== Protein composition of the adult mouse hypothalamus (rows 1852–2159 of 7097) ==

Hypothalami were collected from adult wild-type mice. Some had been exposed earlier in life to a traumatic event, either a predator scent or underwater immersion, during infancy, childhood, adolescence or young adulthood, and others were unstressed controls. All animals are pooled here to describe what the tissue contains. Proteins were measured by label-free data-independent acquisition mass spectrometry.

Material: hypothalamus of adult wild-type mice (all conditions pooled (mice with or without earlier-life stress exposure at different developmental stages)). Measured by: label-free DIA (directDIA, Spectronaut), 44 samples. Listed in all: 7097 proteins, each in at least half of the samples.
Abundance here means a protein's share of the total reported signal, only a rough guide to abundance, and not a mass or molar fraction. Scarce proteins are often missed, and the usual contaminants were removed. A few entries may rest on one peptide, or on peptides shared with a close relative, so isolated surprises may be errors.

1852. Eif3l [77 ppm]
1853. Ngef [77 ppm]
1854. Ero1a [77 ppm]
1855. Ranbp3 [77 ppm]
1856. Twf2 [77 ppm]
1857. Nolc1 [77 ppm]
1858. Hsdl1 [77 ppm]
1859. Abhd16a [77 ppm]
1860. Gspt2 [77 ppm]
1861. Tsnaxip1 [77 ppm]
1862. Get3 [77 ppm]
1863. Armc10 [77 ppm]
1864. Stxbp5 [77 ppm]
1865. Slc44a1 [77 ppm]
1866. Rhob [76 ppm]
1867. Lrrc8a [76 ppm]
1868. Mlycd [76 ppm]
1869. Mars1 [76 ppm]
1870. Poglut1 [76 ppm]
1871. Setd7 [76 ppm]
1872. Armc1 [76 ppm]
1873. Cul4b [76 ppm]
1874. Actc1/Acta1 [76 ppm]
1875. Hmgb3 [76 ppm]
1876. Ptpn23 [76 ppm]
1877. Acox1 [76 ppm]
1878. Slc9a1 [76 ppm]
1879. Tbc1d10b [75 ppm]
1880. Lrpap1 [75 ppm]
1881. Ehd4 [75 ppm]
1882. Pdcd10 [75 ppm]
1883. Capns1 [75 ppm]
1884. Eif4g2 [75 ppm]
1885. Nisch [75 ppm]
1886. Jpt1 [75 ppm]
1887. Ssr4 [75 ppm]
1888. Abce1 [75 ppm]
1889. Tac3 [75 ppm]
1890. Dnajc5 [75 ppm]
1891. Psmd7 [74 ppm]
1892. Dip2b [74 ppm]
1893. Epb42 [74 ppm]
1894. Bcl2l13 [74 ppm]
1895. Stxbp3 [74 ppm]
1896. Plcl2 [74 ppm]
1897. Timm17b [74 ppm]
1898. Lcmt1 [74 ppm]
1899. C1qc [74 ppm]
1900. Enah [74 ppm]
1901. Cystm1 [74 ppm]
1902. Pdk1 [74 ppm]
1903. Smarcc2 [74 ppm]
1904. Kcnq2 [74 ppm]
1905. Ttyh3 [74 ppm]
1906. Dcps [74 ppm]
1907. Mtor [74 ppm]
1908. Aplp1 [74 ppm]
1909. Epn2 [73 ppm]
1910. Arhgap35 [73 ppm]
1911. Rims3 [73 ppm]
1912. Rnf14 [73 ppm]
1913. Tp53bp1 [73 ppm]
1914. Coq9 [73 ppm]
1915. Ythdf2 [73 ppm]
1916. Msi2 [73 ppm]
1917. Rab22a [73 ppm]
1918. U2af1 [73 ppm]
1919. Nagk [73 ppm]
1920. Serbp1 [73 ppm]
1921. Smap [73 ppm]
1922. Lamp1 [73 ppm]
1923. Arhgap44 [73 ppm]
1924. Gss [73 ppm]
1925. Nrip2 [73 ppm]
1926. Vps33b [73 ppm]
1927. Eif2s2 [73 ppm]
1928. Tagln2 [73 ppm]
1929. Timm13 [72 ppm]
1930. Tmem126a [72 ppm]
1931. Gria1 [72 ppm]
1932. Hdgf [72 ppm]
1933. Ech1 [72 ppm]
1934. Cntfr [71 ppm]
1935. Pabpc4 [71 ppm]
1936. Syt7 [71 ppm]
1937. Acad8 [71 ppm]
1938. Eml1 [71 ppm]
1939. Ppp5c [71 ppm]
1940. Ap3m1 [71 ppm]
1941. Pitpnb [71 ppm]
1942. U2af2 [71 ppm]
1943. Hcfc1 [71 ppm]
1944. Chchd6 [71 ppm]
1945. Crat [71 ppm]
1946. Pmch [71 ppm]
1947. Rab9a [71 ppm]
1948. Dnajb4 [71 ppm]
1949. Mogs [70 ppm]
1950. Cpt2 [70 ppm]
1951. Pdpk1 [70 ppm]
1952. Sf1 [70 ppm]
1953. Tuba1c [70 ppm]
1954. Stk25 [70 ppm]
1955. Naga [70 ppm]
1956. Tiprl [70 ppm]
1957. Ubr4 [70 ppm]
1958. Stim1 [70 ppm]
1959. Ephx1 [70 ppm]
1960. Cep170b [70 ppm]
1961. Tpmt [70 ppm]
1962. Rps17 [70 ppm]
1963. Qki [70 ppm]
1964. Mark2 [70 ppm]
1965. Vwa8 [70 ppm]
1966. Cdk17 [69 ppm]
1967. Synrg [69 ppm]
1968. Arhgap26 [69 ppm]
1969. As3mt [69 ppm]
1970. Pdk2 [69 ppm]
1971. Ppp2r5b [69 ppm]
1972. Nomo1 [69 ppm]
1973. Sh3bgrl [69 ppm]
1974. Nudcd2 [69 ppm]
1975. Shmt2 [69 ppm]
1976. Galnt16 [69 ppm]
1977. Stx6 [69 ppm]
1978. Bcas3 [69 ppm]
1979. Plxnb1 [69 ppm]
1980. Sos1 [69 ppm]
1981. Macroh2a1 [69 ppm]
1982. Erc2 [69 ppm]
1983. Inpp5a [69 ppm]
1984. Slc35g2 [69 ppm]
1985. Coro2a [69 ppm]
1986. Fhl1 [68 ppm]
1987. Trappc3 [68 ppm]
1988. Rabggtb [68 ppm]
1989. Vps33a [68 ppm]
1990. Itgb1 [68 ppm]
1991. Dmac2l [68 ppm]
1992. Erp44 [68 ppm]
1993. Src [68 ppm]
1994. Vps13c [68 ppm]
1995. Mapk9 [68 ppm]
1996. Entpd2 [68 ppm]
1997. Agt [68 ppm]
1998. Arl2 [67 ppm]
1999. Ppp1r2 [67 ppm]
2000. Ublcp1 [67 ppm]
2001. Scn1b [67 ppm]
2002. Traf3 [67 ppm]
2003. Aldh3b1 [67 ppm]
2004. Usp20 [67 ppm]
2005. Basp1 [67 ppm]
2006. Dglucy [67 ppm]
2007. Vps4a [67 ppm]
2008. Hdac1 [67 ppm]
2009. Prrt1 [67 ppm]
2010. Emc3 [67 ppm]
2011. Slc25a27 [67 ppm]
2012. Tmx3 [67 ppm]
2013. Uba6 [67 ppm]
2014. Mtres1 [67 ppm]
2015. Rab33b [67 ppm]
2016. Calu [67 ppm]
2017. Lysmd2 [67 ppm]
2018. Pon2 [67 ppm]
2019. Htra2 [66 ppm]
2020. Cryzl2 [66 ppm]
2021. Upf1 [66 ppm]
2022. Ptprs [66 ppm]
2023. Eif3e [66 ppm]
2024. Ralb [66 ppm]
2025. Abhd12 [66 ppm]
2026. Aip [66 ppm]
2027. Rab24 [66 ppm]
2028. Ipo4 [66 ppm]
2029. Agpat4 [66 ppm]
2030. Grm5 [66 ppm]
2031. Emc2 [66 ppm]
2032. Rbm39 [66 ppm]
2033. Emc1 [66 ppm]
2034. Ccdc6 [66 ppm]
2035. Aprt [66 ppm]
2036. Trp53i11 [66 ppm]
2037. Hdlbp [66 ppm]
2038. Exog [66 ppm]
2039. Gpd1 [65 ppm]
2040. Mtfp1 [65 ppm]
2041. Htt [65 ppm]
2042. Cit [65 ppm]
2043. Mecr [65 ppm]
2044. Stk32c [65 ppm]
2045. Man2a1 [65 ppm]
2046. Mtss2 [65 ppm]
2047. Hsdl2 [65 ppm]
2048. Cpt1a [65 ppm]
2049. Rab8a [65 ppm]
2050. Nrxn1 [65 ppm]
2051. Preb [65 ppm]
2052. Coro7 [65 ppm]
2053. Kcnd2 [65 ppm]
2054. FAM120A [65 ppm]
2055. Mapk10 [65 ppm]
2056. Arhgef4 [65 ppm]
2057. Clstn1 [65 ppm]
2058. Gprc5b [64 ppm]
2059. Stat3 [64 ppm]
2060. Ssr3 [64 ppm]
2061. Acp6 [64 ppm]
2062. Stard10 [64 ppm]
2063. Mapk8ip3 [64 ppm]
2064. Agap2 [64 ppm]
2065. Slc25a51 [64 ppm]
2066. Wdr6 [64 ppm]
2067. Plppr1 [64 ppm]
2068. Prpf19 [64 ppm]
2069. Slc39a10 [64 ppm]
2070. Dync1li2 [64 ppm]
2071. Rpl18a [64 ppm]
2072. Hapln4 [64 ppm]
2073. Fam241b [64 ppm]
2074. RtcA [64 ppm]
2075. Snrpg [64 ppm]
2076. Trnt1 [64 ppm]
2077. Ssr1 [64 ppm]
2078. Ptbp2 [64 ppm]
2079. Ryr2 [64 ppm]
2080. Abraxas2 [63 ppm]
2081. Slit2 [63 ppm]
2082. Arfgef3 [63 ppm]
2083. Stxbp6 [63 ppm]
2084. Sgtb [63 ppm]
2085. Ufd1 [63 ppm]
2086. Tmem43 [63 ppm]
2087. Slc25a46 [63 ppm]
2088. Babam2 [63 ppm]
2089. Map2k6 [63 ppm]
2090. Setd3 [63 ppm]
2091. Dnajc11 [63 ppm]
2092. Syt5 [63 ppm]
2093. Ipo9 [63 ppm]
2094. Pde6d [63 ppm]
2095. Gabbr1 [63 ppm]
2096. Rabep1 [63 ppm]
2097. Usp7 [63 ppm]
2098. Csnk1g3 [63 ppm]
2099. C1qa [63 ppm]
2100. Sae1 [63 ppm]
2101. Ppp4r4 [63 ppm]
2102. Myh14 [63 ppm]
2103. Bles03 [62 ppm]
2104. Tmem163 [62 ppm]
2105. Stk39 [62 ppm]
2106. Etnppl [62 ppm]
2107. Lman2 [62 ppm]
2108. Me3 [62 ppm]
2109. Khdrbs1 [62 ppm]
2110. Emd [62 ppm]
2111. Castor2 [62 ppm]
2112. Ptrh2 [62 ppm]
2113. Cartpt [62 ppm]
2114. Vcpip1 [62 ppm]
2115. Fam120c [62 ppm]
2116. Bola1 [62 ppm]
2117. Ube3a [62 ppm]
2118. Ergic1 [62 ppm]
2119. Pfkfb2 [62 ppm]
2120. Map7d1 [62 ppm]
2121. Ppfia2 [62 ppm]
2122. Dctn6 [62 ppm]
2123. Tmed4 [62 ppm]
2124. Ak5 [61 ppm]
2125. Micu3 [61 ppm]
2126. Epm2aip1 [61 ppm]
2127. Sec13 [61 ppm]
2128. Rps11 [61 ppm]
2129. Trio [61 ppm]
2130. Atp13a1 [61 ppm]
2131. Nap1l5 [61 ppm]
2132. Slc30a1 [61 ppm]
2133. Snrpc [61 ppm]
2134. Eftud2 [61 ppm]
2135. Plxnb2 [61 ppm]
2136. Elp2 [61 ppm]
2137. Fbxo2 [61 ppm]
2138. Tbcd [61 ppm]
2139. Rpl8 [61 ppm]
2140. Anxa1 [61 ppm]
2141. Adcyap1r1 [61 ppm]
2142. Bckdha [61 ppm]
2143. Fibp [61 ppm]
2144. Srprb [61 ppm]
2145. Uqcc1 [60 ppm]
2146. Nit1 [60 ppm]
2147. Ddx19a [60 ppm]
2148. Dclk2 [60 ppm]
2149. Rps21 [60 ppm]
2150. Sord [60 ppm]
2151. Kcna6 [60 ppm]
2152. Msrb2 [60 ppm]
2153. Rbm14 [60 ppm]
2154. Pnma8b [60 ppm]
2155. Acat2 [60 ppm]
2156. Exoc5 [60 ppm]
2157. Ppm1g [60 ppm]
2158. Slc27a1 [60 ppm]
2159. Sptbn4 [60 ppm]